**Inositol hexakisphosphate and diphosphoinositol-pentakisphosphate kinase (VIP1) in Saccharomyces cerevisiae**

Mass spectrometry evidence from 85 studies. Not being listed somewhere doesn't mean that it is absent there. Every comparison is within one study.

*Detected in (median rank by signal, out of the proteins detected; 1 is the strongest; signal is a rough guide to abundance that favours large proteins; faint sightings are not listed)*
cultured cells — rank 930 of 3200 (73 studies, middle half 700 to 1300)
meiotic cells — rank 1200 of 2600 (1 study)
colonies — rank 1300 of 2500 (1 study)

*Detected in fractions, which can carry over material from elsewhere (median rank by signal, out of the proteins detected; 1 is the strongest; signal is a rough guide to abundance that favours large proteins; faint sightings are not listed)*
cultured cells, crude membranes — rank 200 of 3500 (1 study)
cultured cells, chromatin — rank 310 of 4300 (2 studies, 270 to 360)
cultured cells, nucleus — rank 350 of 3400 (1 study)
cultured cells, carbonate-washed membranes — rank 370 of 2900 (1 study)
cultured cells, ER membranes, Rtn1 immunoisolation — rank 400 of 2300 (1 study)
cultured cells, 78,000 g pellet — rank 550 of 2800 (1 study)
cultured cells, ER membranes, Elo3 immunoisolation — rank 480 of 2100 (1 study)
cultured cells, 24,000 g pellet — rank 650 of 3400 (1 study)
cultured cells, 12,000 g pellet — rank 830 of 3600 (1 study)
cultured cells, insoluble fraction — rank 760 of 2800 (1 study)
cultured cells, soluble fraction — rank 760 of 2700 (1 study)
cultured cells, 6,000 g pellet — rank 1200 of 4000 (1 study)

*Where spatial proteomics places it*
cytosol — yeast cells

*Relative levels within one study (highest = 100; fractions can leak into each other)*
fractions of cultured cells: crude membranes 100, whole 94, carbonate-washed membranes 73, ER membranes, Rtn1 immunoisolation 53
fractions of cultured cells: 30 kDa filter retentate 100, 100 kDa filter retentate 99, 50 kDa filter retentate 45
fractions of cultured cells: 78,000 g pellet 100, 24,000 g pellet 98, 12,000 g pellet 85, 6,000 g pellet 67, down to 1,000 g pellet 11

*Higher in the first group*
soluble fraction of Saccharomyces cerevisiae cultures | 42 °C for 30 min vs 25 °C | 1.6x (n=6)
soluble fraction of Saccharomyces cerevisiae cultures | 37 °C for 30 min then recovery at 25 °C vs 25 °C | 1.8x (n=3)

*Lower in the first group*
sucrose gradient fractions of formaldehyde-crosslinked cytoplasmic extracts from Saccharomyces cerevisiae BY4741 cells | 0.45 mM H2O2 (15 min) vs untreated, monosome fraction | 3.4x (n=4)
Saccharomyces cerevisiae W303-derived yeast cells | pho81 deletion vs wild type, both under phosphate starvation | 2.2x (n=3)
Saccharomyces cerevisiae W303-derived yeast cells | atg13 pho81 double deletion vs wild type, both under phosphate starvation | 2.1x (n=3)

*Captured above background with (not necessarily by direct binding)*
TAP-tag purifications from Saccharomyces cerevisiae cells vs total protein extract of Saccharomyces cerevisiae cells | Dhh1-TAP pull-down vs total extract | 3.1x (n=3)
cobalt-affinity pull-downs from UV-irradiated Saccharomyces cerevisiae W303 cells | His-Hsc82 pull-down vs untagged strain pull-down | 3.1x (n=3)

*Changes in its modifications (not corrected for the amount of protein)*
S1107 phosphorylation (Q06685): Saccharomyces cerevisiae BY4741 cells | starvation vs exponential growth | 4.6x lower (n=2)
S1111 phosphorylation (Q06685): Saccharomyces cerevisiae cells grown in synthetic dextrose complete medium | rapamycin for 1 h vs untreated, in npr1 deletion cells | 2.9x higher (n=3)
S1111 phosphorylation (Q06685): Saccharomyces cerevisiae wild-type cells grown in synthetic dextrose complete medium | nitrogen starvation vs exponential growth, wild type | 6.7x higher (n=6)
S1121 phosphorylation (Q06685): Saccharomyces cerevisiae BY4741 cells | starvation vs exponential growth | 3.7x lower (n=2)
S1137 phosphorylation (Q06685): Saccharomyces cerevisiae wild-type cells grown in synthetic dextrose complete medium | nitrogen starvation vs exponential growth, wild type | 1.8x lower (n=6)
S145 phosphorylation (Q06685): Saccharomyces cerevisiae BY4741 cells | starvation vs exponential growth | 8.5x lower (n=2)
S164 phosphorylation (Q06685): Saccharomyces cerevisiae wild-type cells grown in synthetic dextrose complete medium | nitrogen starvation vs exponential growth, wild type | 2.1x lower (n=6)
S31 phosphorylation (Q06685): Saccharomyces cerevisiae BY4741 cells | starvation vs exponential growth | 12x lower (n=2)
S77 phosphorylation (Q06685): Saccharomyces cerevisiae cells grown in SD medium | 8 days of starvation vs exponential growth, both untreated | 7.4x higher (n=3)
S77 phosphorylation (Q06685): Saccharomyces cerevisiae cells grown in SD medium | heat shock vs exponential growth, both untreated | 4.6x higher (n=3)
S77 phosphorylation (Q06685): Saccharomyces cerevisiae BY4741 cells | starvation vs exponential growth | 6.6x higher (n=2)
S895 phosphorylation (Q06685): Saccharomyces cerevisiae BY4741 cells | starvation vs exponential growth | 7.3x higher (n=2)
S92 phosphorylation (Q06685): Saccharomyces cerevisiae cells grown in SD medium | 8 days of starvation vs exponential growth, both untreated | 7.1x higher (n=3)